# nra-1 – Nicotinic receptor-associated protein 1 in Caenorhabditis elegans [Q9XUB9]

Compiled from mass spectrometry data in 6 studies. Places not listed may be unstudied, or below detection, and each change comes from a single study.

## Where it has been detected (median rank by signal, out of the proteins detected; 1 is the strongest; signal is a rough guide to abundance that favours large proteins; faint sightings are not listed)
• whole organism	#3200 of 5300 (1 study)
• whole animal	#3600 of 5500 (2 studies, 3200 to 4000)

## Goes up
• insoluble protein aggregates from Caenorhabditis elegans | day 6 vs day 0, wild type | 2x (n=3)
• whole Caenorhabditis elegans worms | ufd-3 mutant vs wild type | 1.6x (n=3)
• whole adult C. elegans worms | day 5 vs day 1 of adulthood, wild type | 1.8x (n=4)
• whole adult C. elegans worms | day 15 vs day 1 of adulthood, wild type | 3.1x (n=4)
• whole 4-day-old adult Caenorhabditis elegans EG1285 unc-47p::GFP GABAergic reporter worms | 200 µg/mL silica nanoparticles vs water mock control | 1.8x (n=6)